Title: Oryza sativa SSII-1, Soluble starch synthase 2-1, chloroplastic/amyloplastic

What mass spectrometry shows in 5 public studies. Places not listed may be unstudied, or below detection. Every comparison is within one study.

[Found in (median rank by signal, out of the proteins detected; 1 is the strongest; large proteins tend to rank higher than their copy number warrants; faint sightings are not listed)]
leaf — rank 2600 of 4500 (4 studies, 620 to 6200)
shoot — rank 2900 of 4300 (1 study)
shoot (Oryza sativa with Rhizoctonia solani) — rank 2900 of 4300 (1 study)